NCU05095, phenylalanine--tRNA ligase, Neurospora crassa [Q1K5N8]

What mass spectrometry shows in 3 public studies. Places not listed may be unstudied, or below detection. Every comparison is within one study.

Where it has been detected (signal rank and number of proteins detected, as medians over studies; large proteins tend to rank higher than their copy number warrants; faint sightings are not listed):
- mycelium: #200 of 3600 (1 study)
- cultured cells: #280 of 3200 (2 studies, 280 to 290)
- conidia: #370 of 3600 (1 study)